== Proteins of whole (neat) urine from healthy adult women (rows 1–449 of 898) ==

First-morning urine was collected from women volunteers, cleared of cells and debris by centrifugation and analysed directly by label-free shotgun proteomics, without isolating vesicles. Urine protein comes partly from plasma proteins that pass the kidney filter and partly from proteins secreted or shed by the kidney and the lower urinary tract.

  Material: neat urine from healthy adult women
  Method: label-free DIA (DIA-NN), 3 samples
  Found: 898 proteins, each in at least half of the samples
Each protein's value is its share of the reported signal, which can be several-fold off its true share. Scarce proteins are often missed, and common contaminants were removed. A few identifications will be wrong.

rank	symbol	description	amount (%)	seen in
1	UMOD	Uromodulin	15	3/3
2	AMBP	Protein AMBP	9.4	3/3
3	ALB	Albumin	9.3	3/3
4	CD59	CD59 glycoprotein	5.4	3/3
5	PTGDS	Prostaglandin-H2 D-isomerase	4.1	3/3
6	IGHG2	Immunoglobulin heavy constant gamma 2	3.8	3/3
7	IGHG1	Immunoglobulin heavy constant gamma 1	2.3	3/3
8	IGKC	Immunoglobulin kappa constant	2.2	3/3
9	YIPF3	Protein YIPF3	1.8	3/3
10	CD44	CD44 antigen	1.6	3/3
11	KLK1	Kallikrein-1	1.3	3/3
12	RNASE2	Non-secretory ribonuclease	1.3	3/3
13	ORM1	Alpha-1-acid glycoprotein 1	1.2	3/3
14	IGHA1	Immunoglobulin heavy constant alpha 1	1.1	3/3
15	IGLC2/IGLC3	Immunoglobulin lambda constant 2	0.98	3/3
16	KNG1	Kininogen-1	0.85	3/3
17	LAIR1	Leukocyte-associated immunoglobulin-like receptor 1	0.84	3/3
18	UBB/UBC	Polyubiquitin-B	0.81	3/3
19	RNASE1	Ribonuclease pancreatic	0.77	3/3
20	IGLL5	Immunoglobulin lambda-like polypeptide 5	0.76	3/3
21	IGKV3-20	Immunoglobulin kappa variable 3-20	0.72	3/3
22	LMAN2	Vesicular integral-membrane protein VIP36	0.7	3/3
23	DEFB1	Beta-defensin 1	0.69	3/3
24	SPP1	Osteopontin	0.65	3/3
25	F2	Prothrombin	0.61	3/3
26	IGFBP7	Insulin-like growth factor-binding protein 7	0.53	3/3
27	WFDC2	WAP four-disulfide core domain protein 2	0.53	3/3
28	ORM2	Alpha-1-acid glycoprotein 2	0.5	3/3
29	IGKV3-15	Immunoglobulin kappa variable 3-15	0.49	3/3
30	SECTM1	Secreted and transmembrane protein 1	0.47	3/3
31	PROCR	Endothelial protein C receptor	0.45	3/3
32	PSAP	Prosaposin	0.43	3/3
33	HSPG2	Basement membrane-specific heparan sulfate proteoglycan core protein	0.42	3/3
34	REG1A	Lithostathine-1-alpha	0.4	3/3
35	IGKV3D-11/IGKV3-11	Immunoglobulin kappa variable 3D-11	0.38	3/3
36	AMY2A	Pancreatic alpha-amylase	0.37	3/3
37	PIK3IP1	Phosphoinositide-3-kinase-interacting protein 1	0.37	3/3
38	TF	Serotransferrin	0.35	3/3
39	AXL	Tyrosine-protein kinase receptor UFO	0.33	3/3
40	PIGR	Polymeric immunoglobulin receptor	0.33	3/3
41	IGKV4-1	Immunoglobulin kappa variable 4-1	0.31	3/3
42	APOD	Apolipoprotein D	0.31	3/3
43	VMO1	Vitelline membrane outer layer protein 1 homolog	0.3	3/3
44	TFF2	Trefoil factor 2	0.3	3/3
45	SLURP1	Secreted Ly-6/uPAR-related protein 1	0.3	3/3
46	VGF	Neurosecretory protein VGF	0.29	3/3
47	AZGP1	Zinc-alpha-2-glycoprotein	0.29	3/3
48	JCHAIN	Immunoglobulin J chain	0.28	3/3
49	DLK1	Protein delta homolog 1	0.27	3/3
50	HPX	Hemopexin	0.27	3/3
51	CD55	Complement decay-accelerating factor	0.25	3/3
52	HAVCR2	Hepatitis A virus cellular receptor 2	0.23	3/3
53	TFF1	Trefoil factor 1	0.23	3/3
54	SH3BGRL3	SH3 domain-binding glutamic acid-rich-like protein 3	0.22	3/3
55	ICOSLG	ICOS ligand	0.21	3/3
56	GAA	Lysosomal alpha-glucosidase	0.21	3/3
57	DNASE1	Deoxyribonuclease-1	0.2	3/3
58	IGKV2-28/IGKV2D-28	Immunoglobulin kappa variable 2-28	0.2	3/3
59	LAMP2	Lysosome-associated membrane glycoprotein 2	0.19	3/3
60	PGA3	Pepsin A-3	0.19	3/3
61	BTN2A1/BTN2A2	Butyrophilin subfamily 2 member A1	0.19	3/3
62	MASP2	Mannan-binding lectin serine protease 2	0.18	3/3
63	PGLYRP1	Peptidoglycan recognition protein 1	0.18	3/3
64	FZD4	Frizzled-4	0.18	3/3
65	S100A9	Protein S100-A9	0.18	3/3
66	FGA	Fibrinogen alpha chain	0.18	3/3
67	EGF	Pro-epidermal growth factor	0.17	3/3
68	LGALS3BP	Galectin-3-binding protein	0.17	3/3
69	NID1	Nidogen-1	0.17	3/3
70	MGAM	Maltase-glucoamylase	0.16	3/3
71	CD248	Endosialin	0.16	3/3
72	CD27	CD27 antigen	0.15	3/3
73	COL1A1	Collagen alpha-1(I) chain	0.15	3/3
74	GRN	Progranulin	0.15	3/3
75	CD300LG	CMRF35-like molecule 9	0.15	3/3
76	SULF2	Extracellular sulfatase Sulf-2	0.14	3/3
77	CDH13	Cadherin-13	0.13	3/3
78	COL3A1	Collagen alpha-1(III) chain	0.13	3/3
79	S100A8	Protein S100-A8	0.12	3/3
80	C7	Complement component C7	0.12	3/3
81	IGHG4	Immunoglobulin heavy constant gamma 4	0.12	3/3
82	CEACAM8	Cell adhesion molecule CEACAM8	0.12	3/3
83	SERPINA5	Plasma serine protease inhibitor	0.11	3/3
84	CDH1	Cadherin-1	0.11	3/3
85	EFEMP1	EGF-containing fibulin-like extracellular matrix protein 1	0.11	3/3
86	LDLR	Low-density lipoprotein receptor	0.11	3/3
87	ITIH4	Inter-alpha-trypsin inhibitor heavy chain H4	0.11	3/3
88	FN1	Fibronectin	0.1	3/3
89	ACTB	Actin, cytoplasmic 1	0.1	3/3
90	HMCN1	Hemicentin-1	0.1	3/3
91	SHISA5	Protein shisa-5	0.1	3/3
92	PSCA	Prostate stem cell antigen	0.1	3/3
93	SERPINA1	Alpha-1-antitrypsin	0.1	3/3
94	AGRN	Agrin	0.098	3/3
95	CTSB	Cathepsin B	0.098	3/3
96	GNA13	Guanine nucleotide-binding protein subunit alpha-13	0.096	2/3
97	GSN	Gelsolin	0.094	3/3
98	NPC2	NPC intracellular cholesterol transporter 2	0.094	3/3
99	PECAM1	Platelet endothelial cell adhesion molecule	0.093	3/3
100	BCAN	Brevican core protein	0.093	3/3
101	FBLN5	Fibulin-5	0.093	3/3
102	FCGR3A	Low affinity immunoglobulin gamma Fc region receptor III-A	0.091	3/3
103	APOH	Beta-2-glycoprotein 1	0.089	3/3
104	IGHV3-7	Immunoglobulin heavy variable 3-7	0.089	3/3
105	MUC1	Mucin-1	0.089	3/3
106	LTBP4	Latent-transforming growth factor beta-binding protein 4	0.088	3/3
107	GNS	N-acetylglucosamine-6-sulfatase	0.088	3/3
108	SPINK1	Serine protease inhibitor Kazal-type 1	0.088	3/3
109	QPCT	Glutaminyl-peptide cyclotransferase	0.086	3/3
110	IL18BP	Interleukin-18-binding protein	0.085	3/3
111	CTBS	Di-N-acetylchitobiase	0.085	3/3
112	B2M	Beta-2-microglobulin	0.084	3/3
113	RETN	Resistin	0.084	3/3
114	LPA	Apolipoprotein(a)	0.084	3/3
115	ACVR1B	Activin receptor type-1B	0.083	3/3
116	HP	Haptoglobin	0.083	3/3
117	TFF3	Trefoil factor 3	0.081	3/3
118	PRNP	Major prion protein	0.08	3/3
119	FABP5	Fatty acid-binding protein 5	0.08	3/3
120	ALDH9A1	4-trimethylaminobutyraldehyde dehydrogenase	0.079	3/3
121	VASN	Vasorin	0.079	3/3
122	MMRN1	Multimerin-1	0.079	3/3
123	CUBN	Cubilin	0.078	3/3
124	LYNX1	Ly-6/neurotoxin-like protein 1	0.078	3/3
125	COLEC12	Collectin-12	0.077	3/3
126	CSF1	Macrophage colony-stimulating factor 1	0.076	3/3
127	SOD3	Extracellular superoxide dismutase [Cu-Zn]	0.075	3/3
128	ENDOD1	Endonuclease domain-containing 1 protein	0.074	3/3
129	PRSS8	Prostasin	0.073	3/3
130	CADM4	Cell adhesion molecule 4	0.073	3/3
131	TWSG1	Twisted gastrulation protein homolog 1	0.072	3/3
132	NEGR1	Neuronal growth regulator 1	0.072	3/3
133	SERPINA3	Alpha-1-antichymotrypsin	0.072	3/3
134	GSTA1	Glutathione S-transferase A1	0.071	2/3
135	SIRPA	Tyrosine-protein phosphatase non-receptor type substrate 1	0.071	3/3
136	FBN1	Fibrillin-1	0.07	3/3
137	IGHG3	Immunoglobulin heavy constant gamma 3	0.07	3/3
138	IGHV3-30/IGHV3-30-5	Immunoglobulin heavy variable 3-30	0.07	3/3
139	LAMP1	Lysosome-associated membrane glycoprotein 1	0.07	3/3
140	GUCA2A	Guanylin	0.07	3/3
141	CCN3	CCN family member 3	0.069	3/3
142	FBLN1	Fibulin-1	0.069	3/3
143	GNAI2	Guanine nucleotide-binding protein G(i) subunit alpha-2	0.069	3/3
144	PCOLCE	Procollagen C-endopeptidase enhancer 1	0.069	3/3
145	NGFR	Tumor necrosis factor receptor superfamily member 16	0.067	3/3
146	ARSA	Arylsulfatase A	0.067	3/3
147	FOLR1	Folate receptor alpha	0.067	3/3
148	LY6D	Lymphocyte antigen 6D	0.066	3/3
149	H2BC5/H2BC4/H2BC18/…	Histone H2B type 1-D	0.065	3/3
150	NCAM1	Neural cell adhesion molecule 1	0.065	3/3
151	ATRN	Attractin	0.065	3/3
152	SDC4	Syndecan-4	0.065	3/3
153	AHSG	Alpha-2-HS-glycoprotein	0.064	3/3
154	NUTF2	Nuclear transport factor 2	0.064	3/3
155	CD14	Monocyte differentiation antigen CD14	0.063	3/3
156	CTSH	Pro-cathepsin H	0.063	3/3
157	SERPING1	Plasma protease C1 inhibitor	0.063	3/3
158	CUTA	Protein CutA	0.062	3/3
159	IGHM	Immunoglobulin heavy constant mu	0.062	3/3
160	COL6A1	Collagen alpha-1(VI) chain	0.062	3/3
161	ROBO4	Roundabout homolog 4	0.061	3/3
162	CST6	Cystatin-M	0.06	3/3
163	CP	Ceruloplasmin	0.06	3/3
164	CD320	CD320 antigen	0.06	3/3
165	XYLT1	Xylosyltransferase 1	0.059	3/3
166	TNFRSF14	Tumor necrosis factor receptor superfamily member 14	0.059	3/3
167	CTSD	Cathepsin D	0.059	3/3
168	LEAP2	Liver-expressed antimicrobial peptide 2	0.058	3/3
169	COL12A1	Collagen alpha-1(XII) chain	0.058	3/3
170	LRP2	Low-density lipoprotein receptor-related protein 2	0.057	3/3
171	VTN	Vitronectin	0.057	3/3
172	SDCBP	Syntenin-1	0.056	3/3
173	PEBP1	Phosphatidylethanolamine-binding protein 1	0.055	3/3
174	CST3	Cystatin-C	0.055	3/3
175	TXN	Thioredoxin	0.054	3/3
176	LASP1	LIM and SH3 domain protein 1	0.054	3/3
177	A1BG	Alpha-1B-glycoprotein	0.054	3/3
178	EFNB1	Ephrin-B1	0.054	3/3
179	CLU	Clusterin	0.053	3/3
180	ACP2	Lysosomal acid phosphatase	0.052	3/3
181	CPVL	Probable serine carboxypeptidase CPVL	0.052	3/3
182	GPRC5C	G-protein coupled receptor family C group 5 member C	0.051	3/3
183	SOD1	Superoxide dismutase [Cu-Zn]	0.051	3/3
184	C1RL	Complement C1r subcomponent-like protein	0.051	3/3
185	IGHV3-74	Immunoglobulin heavy variable 3-74	0.05	3/3
186	CTSL	Procathepsin L	0.05	3/3
187	IGSF8	Immunoglobulin superfamily member 8	0.05	3/3
188	CSPG4	Chondroitin sulfate proteoglycan 4	0.048	3/3
189	IGKV1-39/IGKV1D-39	Immunoglobulin kappa variable 1-39	0.047	3/3
190	AKR7A2	Aflatoxin B1 aldehyde reductase member 2	0.047	2/3
191	COL6A3	Collagen alpha-3(VI) chain	0.047	3/3
192	MXRA8	Matrix remodeling-associated protein 8	0.046	3/3
193	PVR	Poliovirus receptor	0.045	3/3
194	GGH	Gamma-glutamyl hydrolase	0.045	3/3
195	FRK	Tyrosine-protein kinase FRK	0.043	3/3
196	FLNB	Filamin-B	0.043	3/3
197	MYO5B	Unconventional myosin-Vb	0.042	2/3
198	AMY2B	Alpha-amylase 2B	0.042	3/3
199	IGHV3-72	Immunoglobulin heavy variable 3-72	0.042	3/3
200	LYVE1	Lymphatic vessel endothelial hyaluronic acid receptor 1	0.042	3/3
201	DPT	Dermatopontin	0.041	3/3
202	CPQ	Carboxypeptidase Q	0.04	3/3
203	H2AC4/H2AC11/H2AC7/…	Histone H2A type 1-B/E	0.04	3/3
204	ESAM	Endothelial cell-selective adhesion molecule	0.04	3/3
205	PI3	Elafin	0.039	3/3
206	MADCAM1	Mucosal addressin cell adhesion molecule 1	0.039	3/3
207	SPINT2	Kunitz-type protease inhibitor 2	0.039	3/3
208	ACP3	Prostatic acid phosphatase	0.039	3/3
209	QSOX1	Sulfhydryl oxidase 1	0.039	3/3
210	CDH2	Cadherin-2	0.039	3/3
211	FBLN2	Fibulin-2	0.038	3/3
212	FGFR2	Fibroblast growth factor receptor 2	0.038	3/3
213	GPX3	Glutathione peroxidase 3	0.038	3/3
214	CD5L	CD5 antigen-like	0.038	3/3
215	CD300E	CMRF35-like molecule 2	0.038	3/3
216	ADM	Pro-adrenomedullin	0.038	3/3
217	GC	Vitamin D-binding protein	0.037	3/3
218	PODXL	Podocalyxin	0.037	3/3
219	KIAA0319L	Dyslexia-associated protein KIAA0319-like protein	0.037	3/3
220	APP	Amyloid-beta precursor protein	0.036	3/3
221	PCSK1N	ProSAAS	0.036	3/3
222	GPRC5B	G-protein coupled receptor family C group 5 member B	0.036	3/3
223	CCN5	CCN family member 5	0.036	3/3
224	IFI30	Gamma-interferon-inducible lysosomal thiol reductase	0.036	3/3
225	GP6	Platelet glycoprotein VI	0.036	3/3
226	CTSC	Dipeptidyl peptidase 1	0.036	3/3
227	CALM1/CALM2/CALM3	Calmodulin-1	0.035	3/3
228	ASAH1	Acid ceramidase	0.035	3/3
229	GGT1	Glutathione hydrolase 1 proenzyme	0.035	3/3
230	NBL1	Neuroblastoma suppressor of tumorigenicity 1	0.034	3/3
231	MYLK	Myosin light chain kinase, smooth muscle	0.034	3/3
232	CHMP1B	Charged multivesicular body protein 1b	0.034	3/3
233	CAMP	Cathelicidin antimicrobial peptide	0.034	3/3
234	CHGB	Secretogranin-1	0.034	3/3
235	LRG1	Leucine-rich alpha-2-glycoprotein	0.033	3/3
236	SERPINB1	Leukocyte elastase inhibitor	0.033	3/3
237	AGA	N(4)-(beta-N-acetylglucosaminyl)-L-asparaginase	0.033	3/3
238	VSIG4	V-set and immunoglobulin domain-containing protein 4	0.033	3/3
239	THBS1	Thrombospondin-1	0.032	3/3
240	COL14A1	Collagen alpha-1(XIV) chain	0.032	3/3
241	MT1G	Metallothionein-1G	0.032	3/3
242	C6	Complement component C6	0.032	3/3
243	DSC2	Desmocollin-2	0.032	3/3
244	LTBP2	Latent-transforming growth factor beta-binding protein 2	0.032	3/3
245	SH2D4A	SH2 domain-containing protein 4A	0.032	2/3
246	CLEC4G	C-type lectin domain family 4 member G	0.031	3/3
247	IGFBP3	Insulin-like growth factor-binding protein 3	0.031	3/3
248	TNXB	Tenascin-X	0.031	3/3
249	GPSM1	G-protein-signaling modulator 1	0.031	3/3
250	CPM	Carboxypeptidase M	0.031	3/3
251	IGKV1-5	Immunoglobulin kappa variable 1-5	0.03	3/3
252	CTTN	Src substrate cortactin	0.03	3/3
253	CD300A	CMRF35-like molecule 8	0.03	3/3
254	RTN4RL2	Reticulon-4 receptor-like 2	0.03	3/3
255	IGF2	Insulin-like growth factor 2	0.03	3/3
256	KHK	Ketohexokinase	0.03	3/3
257	DEFA1/DEFA3	Neutrophil defensin 1	0.029	3/3
258	FLNA	Filamin-A	0.029	3/3
259	MIEN1	Migration and invasion enhancer 1	0.029	3/3
260	TNK1	Non-receptor tyrosine-protein kinase TNK1	0.029	2/3
261	BCAM	Basal cell adhesion molecule	0.029	3/3
262	ENO1	Alpha-enolase	0.029	3/3
263	COL6A2	Collagen alpha-2(VI) chain	0.029	3/3
264	FXYD2	Sodium/potassium-transporting ATPase subunit gamma	0.028	3/3
265	CRNN	Cornulin	0.028	3/3
266	OSCAR	Osteoclast-associated immunoglobulin-like receptor	0.028	3/3
267	VAMP2	Vesicle-associated membrane protein 2	0.028	3/3
268	VTA1	Vacuolar protein sorting-associated protein VTA1 homolog	0.028	3/3
269	IGLV2-8	Immunoglobulin lambda variable 2-8	0.028	3/3
270	PTPRN	Receptor-type tyrosine-protein phosphatase-like N	0.028	3/3
271	THY1	Thy-1 membrane glycoprotein	0.027	3/3
272	IGHA2	Immunoglobulin heavy constant alpha 2	0.027	3/3
273	CNTFR	Ciliary neurotrophic factor receptor subunit alpha	0.027	3/3
274	CDH6	Cadherin-6	0.027	3/3
275	SELENBP1	Methanethiol oxidase	0.027	3/3
276	VPS4B	Vacuolar protein sorting-associated protein 4B	0.027	3/3
277	GUSB	Beta-glucuronidase	0.026	3/3
278	CD84	SLAM family member 5	0.026	3/3
279	IGLV8-61	Immunoglobulin lambda variable 8-61	0.026	3/3
280	FABP1	Fatty acid-binding protein, liver	0.026	3/3
281	CTSA	Lysosomal protective protein	0.026	3/3
282	PTPRJ	Receptor-type tyrosine-protein phosphatase eta	0.026	3/3
283	GAPDH	Glyceraldehyde-3-phosphate dehydrogenase	0.026	3/3
284	PPIA	Peptidyl-prolyl cis-trans isomerase A	0.025	3/3
285	H3C1/H3-3A/H3-4/…	Histone H3.1	0.025	3/3
286	TXNDC17	Thioredoxin domain-containing protein 17	0.025	2/3
287	CD9	CD9 antigen	0.025	3/3
288	NAGLU	Alpha-N-acetylglucosaminidase	0.025	3/3
289	SCUBE2	Signal peptide, CUB and EGF-like domain-containing protein 2	0.025	3/3
290	ROR2	Tyrosine-protein kinase transmembrane receptor ROR2	0.024	3/3
291	ECM1	Extracellular matrix protein 1	0.024	3/3
292	S100A6	Protein S100-A6	0.024	3/3
293	IGKV2-30	Immunoglobulin kappa variable 2-30	0.024	3/3
294	OPCML	Opioid-binding protein/cell adhesion molecule	0.024	3/3
295	APOE	Apolipoprotein E	0.024	3/3
296	THBD	Thrombomodulin	0.024	3/3
297	FLNC	Filamin-C	0.023	3/3
298	RBP4	Retinol-binding protein 4	0.023	3/3
299	IVL	Involucrin	0.023	3/3
300	SGSH	N-sulphoglucosamine sulphohydrolase	0.023	3/3
301	VCAM1	Vascular cell adhesion protein 1	0.023	3/3
302	EEF1A1/EEF1A1P5	Elongation factor 1-alpha 1	0.023	3/3
303	PEBP4	Phosphatidylethanolamine-binding protein 4	0.023	3/3
304	LAMC1	Laminin subunit gamma-1	0.022	3/3
305	DPEP1	Dipeptidase 1	0.022	3/3
306	GINM1	Glycoprotein integral membrane protein 1	0.022	3/3
307	CRIM1	Cysteine-rich motor neuron 1 protein	0.022	3/3
308	ART3	Ecto-ADP-ribosyltransferase 3	0.022	3/3
309	CFI	Complement factor I	0.022	3/3
310	BAMBI	BMP and activin membrane-bound inhibitor homolog	0.022	3/3
311	CD40	Tumor necrosis factor receptor superfamily member 5	0.022	3/3
312	IGKV3D-15	Immunoglobulin kappa variable 3D-15	0.022	3/3
313	EFNA1	Ephrin-A1	0.022	3/3
314	CEL	Bile salt-activated lipase	0.022	3/3
315	DMKN	Dermokine	0.022	3/3
316	IST1	IST1 homolog	0.022	3/3
317	CCN2	CCN family member 2	0.022	3/3
318	CADM2	Cell adhesion molecule 2	0.021	3/3
319	NAPSA	Napsin-A	0.021	3/3
320	ADGRL1	Adhesion G protein-coupled receptor L1	0.021	3/3
321	HBB	Hemoglobin subunit beta	0.021	3/3
322	PROM1	Prominin-1	0.021	3/3
323	BTD	Biotinidase	0.021	3/3
324	CHMP5	Charged multivesicular body protein 5	0.021	3/3
325	PDZK1	Na(+)/H(+) exchange regulatory cofactor NHE-RF3	0.021	3/3
326	AFM	Afamin	0.02	3/3
327	CFL1	Cofilin-1	0.02	3/3
328	LYPD3	Ly6/PLAUR domain-containing protein 3	0.02	3/3
329	ANPEP	Aminopeptidase N	0.02	3/3
330	MCAM	Cell surface glycoprotein MUC18	0.02	3/3
331	PRG2	Bone marrow proteoglycan	0.02	3/3
332	CILP2	Cartilage intermediate layer protein 2	0.02	3/3
333	F12	Coagulation factor XII	0.02	3/3
334	F11R	Junctional adhesion molecule A	0.02	3/3
335	RHCG	Ammonium transporter Rh type C	0.02	3/3
336	JAM3	Junctional adhesion molecule C	0.02	3/3
337	SLPI	Antileukoproteinase	0.02	3/3
338	SERPINC1	Antithrombin-III	0.02	3/3
339	PRCP	Lysosomal Pro-X carboxypeptidase	0.02	3/3
340	CPN2	Carboxypeptidase N subunit 2	0.02	3/3
341	APOA4	Apolipoprotein A-IV	0.02	2/3
342	SEZ6L2	Seizure 6-like protein 2	0.019	3/3
343	LRP1	Prolow-density lipoprotein receptor-related protein 1	0.019	3/3
344	SPINK5	Serine protease inhibitor Kazal-type 5	0.019	3/3
345	SIAE	Sialate O-acetylesterase	0.019	3/3
346	MUC5AC	Mucin-5AC	0.019	2/3
347	BSG	Basigin	0.018	3/3
348	HSPA8	Heat shock cognate 71 kDa protein	0.018	3/3
349	CILP	Cartilage intermediate layer protein 1	0.018	3/3
350	USP5	Ubiquitin carboxyl-terminal hydrolase 5	0.018	2/3
351	IL10RB	Interleukin-10 receptor subunit beta	0.018	3/3
352	CADM1	Cell adhesion molecule 1	0.018	3/3
353	CALB1	Calbindin	0.018	3/3
354	CEACAM6	Cell adhesion molecule CEACAM6	0.018	3/3
355	APOM	Apolipoprotein M	0.018	3/3
356	LAMP3	Lysosome-associated membrane glycoprotein 3	0.018	3/3
357	CAPG	Macrophage-capping protein	0.018	3/3
358	TGFBR1	TGF-beta receptor type-1	0.018	3/3
359	CSTB	Cystatin-B	0.018	3/3
360	HBA1	Hemoglobin subunit alpha	0.018	3/3
361	MIF	Macrophage migration inhibitory factor	0.018	3/3
362	EFEMP2	EGF-containing fibulin-like extracellular matrix protein 2	0.018	3/3
363	IGHV5-51	Immunoglobulin heavy variable 5-51	0.018	3/3
364	STK24	Serine/threonine-protein kinase 24	0.017	2/3
365	PRG4	Proteoglycan 4	0.017	3/3
366	HEG1	Protein HEG homolog 1	0.017	3/3
367	RNF13	E3 ubiquitin-protein ligase RNF13	0.017	3/3
368	AMY1B/AMY1C/AMY1A	Alpha-amylase 1B	0.017	3/3
369	GGCT	Gamma-glutamylcyclotransferase	0.017	3/3
370	IGHV1-18	Immunoglobulin heavy variable 1-18	0.017	2/3
371	ACY1	Aminoacylase-1	0.017	3/3
372	NHLRC3	NHL repeat-containing protein 3	0.017	3/3
373	PROZ	Vitamin K-dependent protein Z	0.017	3/3
374	RAC1	Ras-related C3 botulinum toxin substrate 1	0.017	3/3
375	CTSZ	Cathepsin Z	0.017	3/3
376	TTR	Transthyretin	0.017	3/3
377	A2M	Alpha-2-macroglobulin	0.017	3/3
378	EIF6	Eukaryotic translation initiation factor 6	0.017	3/3
379	HEXB	Beta-hexosaminidase subunit beta	0.016	3/3
380	LCN2	Neutrophil gelatinase-associated lipocalin	0.016	3/3
381	NTM	Neurotrimin	0.016	3/3
382	DLK2	Protein delta homolog 2	0.016	3/3
383	IGLV3-10	Immunoglobulin lambda variable 3-10	0.016	3/3
384	OLR1	Oxidized low-density lipoprotein receptor 1	0.016	3/3
385	PDGFRB	Platelet-derived growth factor receptor beta	0.016	3/3
386	H4C1	Histone H4	0.016	3/3
387	DDR1	Epithelial discoidin domain-containing receptor 1	0.016	3/3
388	LYZ	Lysozyme C	0.015	3/3
389	PGLS	6-phosphogluconolactonase	0.015	3/3
390	CNTN1	Contactin-1	0.015	3/3
391	INAFM2	Putative transmembrane protein INAFM2	0.015	3/3
392	PLXDC2	Plexin domain-containing protein 2	0.015	3/3
393	CD58	Lymphocyte function-associated antigen 3	0.015	3/3
394	NECTIN2	Nectin-2	0.015	3/3
395	TMSB4X	Thymosin beta-4	0.015	3/3
396	ANXA11	Annexin A11	0.015	3/3
397	PENK	Proenkephalin-A	0.015	3/3
398	PDCD6IP	Programmed cell death 6-interacting protein	0.015	3/3
399	TNC	Tenascin	0.015	3/3
400	FCER2	Low affinity immunoglobulin epsilon Fc receptor	0.014	3/3
401	CADM3	Cell adhesion molecule 3	0.014	3/3
402	CLMP	CXADR-like membrane protein	0.014	3/3
403	BMPR2	Bone morphogenetic protein receptor type-2	0.014	3/3
404	CDHR5	Cadherin-related family member 5	0.014	3/3
405	IL1RN	Interleukin-1 receptor antagonist protein	0.014	3/3
406	GGACT	Gamma-glutamylaminecyclotransferase	0.014	3/3
407	BHMT	Betaine--homocysteine S-methyltransferase 1	0.014	3/3
408	BROX	BRO1 domain-containing protein BROX	0.014	3/3
409	TPP1	Tripeptidyl-peptidase 1	0.014	3/3
410	COCH	Cochlin	0.014	3/3
411	CLEC7A	C-type lectin domain family 7 member A	0.014	3/3
412	LILRA5	Leukocyte immunoglobulin-like receptor subfamily A member 5	0.013	3/3
413	JSRP1	Junctional sarcoplasmic reticulum protein 1	0.013	3/3
414	EPDR1	Mammalian ependymin-related protein 1	0.013	3/3
415	ITGB1	Integrin beta-1	0.013	3/3
416	MUC20	Mucin-20	0.013	3/3
417	OMD	Osteomodulin	0.013	2/3
418	CPE	Carboxypeptidase E	0.013	3/3
419	SERPIND1	Heparin cofactor 2	0.013	3/3
420	KIRREL1	Kin of IRRE-like protein 1	0.013	3/3
421	FZD7/FZD2	Frizzled-7	0.013	3/3
422	APOL4	Apolipoprotein L4	0.013	3/3
423	NOTCH2	Neurogenic locus notch homolog protein 2	0.013	3/3
424	IGLV1-44	Immunoglobulin lambda variable 1-44	0.013	3/3
425	CEACAM5	Cell adhesion molecule CEACAM5	0.013	3/3
426	ZNF185	Zinc finger protein 185	0.013	2/3
427	DPP4	Dipeptidyl peptidase 4	0.013	3/3
428	PLG	Plasminogen	0.013	3/3
429	ANGPTL2	Angiopoietin-related protein 2	0.013	3/3
430	PI16	Peptidase inhibitor 16	0.013	3/3
431	RNF167	E3 ubiquitin-protein ligase RNF167	0.013	3/3
432	COL15A1	Collagen alpha-1(XV) chain	0.013	3/3
433	HEXA	Beta-hexosaminidase subunit alpha	0.012	3/3
434	COL4A2	Collagen alpha-2(IV) chain	0.012	3/3
435	FGFR1	Fibroblast growth factor receptor 1	0.012	3/3
436	PRDX2	Peroxiredoxin-2	0.012	3/3
437	PXDN	Peroxidasin homolog	0.012	3/3
438	TTN	Titin	0.012	3/3
439	MELTF	Melanotransferrin	0.012	3/3
440	HMCN2	Hemicentin-2	0.012	3/3
441	SFRP4	Secreted frizzled-related protein 4	0.012	3/3
442	ACAN	Aggrecan core protein	0.012	3/3
443	SLIT3	Slit homolog 3 protein	0.012	3/3
444	DLST	Dihydrolipoyllysine-residue succinyltransferase component of 2-oxoglutarate dehydrogenase complex, mitochondrial	0.012	3/3
445	SPPL2A	Signal peptide peptidase-like 2A	0.012	3/3
446	RNASET2	Ribonuclease T2	0.012	3/3
447	VTCN1	V-set domain-containing T-cell activation inhibitor 1	0.012	3/3
448	LTBP1	Latent-transforming growth factor beta-binding protein 1	0.012	3/3
449	EPHB4	Ephrin type-B receptor 4	0.012	3/3

Uromodulin, made by the thick ascending limb of the nephron, is the most intense protein, as expected for normal urine. Much of the rest is plasma-derived: albumin, the AMBP precursor of alpha-1-microglobulin, alpha-1-acid glycoproteins, transferrin and many immunoglobulin chains. Prostaglandin D synthase (PTGDS), CD59 and kallikrein-1 are also prominent; kallikrein-1 is produced in the kidney tubules.